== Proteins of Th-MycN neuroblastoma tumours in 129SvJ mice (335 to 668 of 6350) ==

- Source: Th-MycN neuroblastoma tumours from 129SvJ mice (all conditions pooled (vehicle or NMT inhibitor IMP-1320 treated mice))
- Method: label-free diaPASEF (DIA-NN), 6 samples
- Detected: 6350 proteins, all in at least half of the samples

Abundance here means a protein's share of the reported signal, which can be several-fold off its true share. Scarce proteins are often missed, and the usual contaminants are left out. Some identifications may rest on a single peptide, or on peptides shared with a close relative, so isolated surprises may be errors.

Hdgf: 0.053%; Impa1: 0.053%; Sae1: 0.053%; Casp3: 0.053%; Rpl18a: 0.053%; Ppp2ca: 0.053%; Fabp5: 0.053%; Mtco2: 0.053%; Ssb: 0.053%; Crmp1: 0.053%; Atp2a1: 0.052%; Tmpo: 0.052%; Mif: 0.052%; Anp32e: 0.051%; Myl12b: 0.051%; Capza2: 0.051%; Rpl39: 0.051%; Kng1: 0.051%; Ranbp1: 0.051%.
Pfn2: 0.051%; Arl3: 0.05%; Actg1: 0.05%; Myl4: 0.05%; Rab11b: 0.05%; Pdap1: 0.05%; Cstb: 0.05%; Txnrd1: 0.05%; Pafah1b3: 0.049%; Hnrnpm: 0.049%; Idh2: 0.049%; Lsm3: 0.049%; Ak2: 0.049%; Rars1: 0.049%; G3bp1: 0.049%; Septin11: 0.049%; Rpl38: 0.049%; Cndp2: 0.048%; Dhrs11: 0.048%.
Nudc: 0.048%; Gstm5: 0.048%; Psma2: 0.047%; Matr3: 0.047%; Taldo1: 0.047%; Ckb: 0.047%; Psat1: 0.047%; Idh3a: 0.046%; Gc: 0.046%; Bcat1: 0.046%; Acaa2: 0.045%; Acadm: 0.045%; Cfl2: 0.045%; Psmb5: 0.045%; Gsto1: 0.045%; Rpl29: 0.044%; Arpc5: 0.044%; Lum: 0.044%; Bpgm: 0.044%.
Eef1a2: 0.044%; Larp1: 0.044%; Ppp1ca: 0.044%; Shmt2: 0.044%; Hnrnpa0: 0.044%; Slc25a5: 0.043%; Ganab: 0.043%; Eif6: 0.043%; Snrpd3: 0.043%; Cotl1: 0.043%; Acly: 0.043%; Ube2l3: 0.043%; Rab18: 0.043%; Hprt1: 0.043%; Txnl1: 0.043%; Aprt: 0.043%; Carhsp1: 0.043%; Mrpl12: 0.042%; Capzb: 0.042%.
Eif4h: 0.042%; Pdia6: 0.042%; Lsm4: 0.042%; Gstm1: 0.042%; Eif3i: 0.042%; Ube2i: 0.042%; Eif3b: 0.042%; Skp1: 0.042%; H1-5: 0.042%; Pdcd5: 0.042%; Nars1: 0.041%; Apoa4: 0.041%; Gdi1: 0.041%; Usp5: 0.041%; Glrx3: 0.041%; Rab7a: 0.041%; Coro1c: 0.041%; Bub3: 0.041%; Ybx3: 0.041%.
Rbbp4: 0.04%; Gstm2: 0.04%; Psmc3: 0.04%; Snrpd2: 0.04%; Etfa: 0.04%; Api5: 0.04%; Srsf1: 0.04%; Qdpr: 0.04%; Tufm: 0.04%; Arpc3: 0.04%; Prep: 0.04%; Ola1: 0.039%; Dld: 0.039%; Adsl: 0.039%; Myh7: 0.039%; Cox5b: 0.039%; Arpc2: 0.039%; Cpt2: 0.039%; Gnas: 0.039%.
Clic1: 0.038%; Slc25a4: 0.038%; Uba2: 0.038%; Hars1: 0.038%; Fgb: 0.038%; Nsfl1c: 0.038%; Aldh2: 0.038%; Paics: 0.038%; Dpp3: 0.038%; Wdr1: 0.038%; Vars1: 0.038%; Map1b: 0.038%; Scp2: 0.037%; Oat: 0.037%; Fga: 0.037%; Mthfd1: 0.037%; Lmnb1: 0.037%; Cmpk1: 0.037%; Farsb: 0.037%.
Actr3: 0.037%; Mapk1: 0.036%; Rps5: 0.036%; Srsf3: 0.036%; Sh3bgrl: 0.036%; Cpe: 0.036%; Atp5pb: 0.036%; Atp5pf: 0.036%; Tagln: 0.036%; Myg1: 0.036%; Ddx5: 0.036%; Ube3a: 0.036%; Uqcrc1: 0.036%; Nufip2: 0.036%; Ldhb: 0.036%; Isoc1: 0.035%; Pdia4: 0.035%; Septin7: 0.035%; Rad23b: 0.035%.
Suclg1: 0.035%; Prpf19: 0.035%; Kars1: 0.035%; Hars2: 0.035%; Flna: 0.035%; Rap1a: 0.035%; Pfdn2: 0.035%; Abce1: 0.035%; Acat2: 0.035%; Thop1: 0.035%; Cox4i1: 0.035%; Hnrnpdl: 0.034%; Kif15: 0.034%; Dcps: 0.034%; Fabp3: 0.034%; Dazap1: 0.034%; Ubqln1: 0.034%; Hdac2: 0.034%; Dynll1: 0.034%.
Elavl1: 0.034%; Pdha1: 0.034%; Acadl: 0.034%; H1-3: 0.034%; Dbn1: 0.034%; Atp5po: 0.034%; Ogdh: 0.034%; Btf3: 0.034%; Tnni2: 0.033%; Dhx9: 0.033%; Nedd8: 0.033%; Sucla2: 0.033%; Sf3b3: 0.033%; Snrpa1: 0.033%; Gart: 0.033%; Psmd11: 0.033%; Ruvbl1: 0.033%; Stmn2: 0.033%; Pfdn1: 0.033%.
Dlat: 0.033%; Slc25a3: 0.033%; Raly: 0.033%; Eif4b: 0.033%; Glud1: 0.032%; Rab5c: 0.032%; Psmc1: 0.032%; Rcn1: 0.032%; Ddx50: 0.032%; Mcm3: 0.032%; Clta: 0.032%; Mapre1: 0.032%; Bola2: 0.032%; Dctn2: 0.032%; Strap: 0.032%; Npepps: 0.032%; Myh1: 0.032%; Psmc2: 0.032%; Tnnt3: 0.032%.
Mcm2: 0.032%; Dars1: 0.032%; Cat: 0.032%; Clns1a: 0.032%; Tardbp: 0.032%; Ube2v2: 0.032%; Tbca: 0.032%; Eif1ax: 0.031%; Rdx: 0.031%; Actl6a: 0.031%; Hp: 0.031%; Tars1: 0.031%; Nedd4: 0.031%; Mtap: 0.031%; Echs1: 0.031%; Myh9: 0.031%; Atp5f1d: 0.031%; Lsm6: 0.031%; H2az1/H2az2: 0.03%.
Septin2: 0.03%; Atp6v1b2: 0.03%; Cnpy2: 0.03%; Mcm7: 0.03%; Pafah1b1: 0.03%; Usp14: 0.03%; Psmd14: 0.03%; Dpysl5: 0.03%; Atp6v1a: 0.03%; Sgta: 0.03%; Vat1: 0.03%; Cacybp: 0.03%; Fhl1: 0.029%; Rps27l: 0.029%; Rnpep: 0.029%; Pfas: 0.029%; Pgm1: 0.029%; Dpy30: 0.029%; Abracl: 0.029%.
Myh10: 0.029%; Ptbp1: 0.029%; Ufm1: 0.029%; Cp: 0.029%; Uqcrc2: 0.029%; Manf: 0.029%; Coro1a: 0.029%; Snrpg: 0.029%; Aars1: 0.029%; Ubqln2: 0.029%; Rtcb: 0.029%; Aimp1: 0.029%; Psmc5: 0.028%; Txndc17: 0.028%; Dhx15: 0.028%; Lsm8: 0.028%; Asns: 0.028%; Clic4: 0.028%; Rbm8a: 0.028%.
Shmt1: 0.028%; Atp5me: 0.028%; Xpo5: 0.028%; Magoh: 0.028%; Atox1: 0.028%; Psip1: 0.028%; Ilf3: 0.028%; Ndufa4: 0.028%; Vps35: 0.028%; Ruvbl2: 0.028%; Akap12: 0.028%; Cdk1: 0.028%; Psmd4: 0.028%; Pcbp1: 0.028%; Srsf6: 0.028%; Hyou1: 0.028%; Tcea1: 0.028%; Chgb: 0.028%; Kif5c: 0.028%.
Ide: 0.027%; Tbcb: 0.027%; Mybpc2: 0.027%; Mcm4: 0.027%; Hexb: 0.027%; Dhfr: 0.027%; Gpd1: 0.027%; Serpinb6: 0.027%; Ptges3: 0.027%; Tpp2: 0.027%; Psmd6: 0.027%; Pdhb: 0.027%; Wars1: 0.027%; Yars1: 0.026%; Oxct1: 0.026%; Etfb: 0.026%; Ambp: 0.026%; Gmps: 0.026%; Sf1: 0.026%.
Rrm1: 0.026%; Gda: 0.026%; Serpina1d: 0.026%; Lap3: 0.026%; Nefl: 0.026%; Prkcsh: 0.026%; Pfkl: 0.026%; Atp5mg: 0.026%; Spr: 0.026%; Lasp1: 0.026%; Uchl3: 0.026%; Hadh: 0.026%; Pnpo: 0.025%; Iars1: 0.025%; Ctsz: 0.025%; Arpc1b: 0.025%; Vapb: 0.025%; Itih4: 0.025%; Psmb7: 0.025%.
Crkl: 0.025%; Psmd3: 0.025%; Dclk1: 0.025%; Elavl2: 0.025%; Adss2: 0.025%; Glod4: 0.025%; Glo1: 0.025%; Ppat: 0.024%; Atp5f1c: 0.024%; Clpp: 0.024%; Mup2: 0.024%.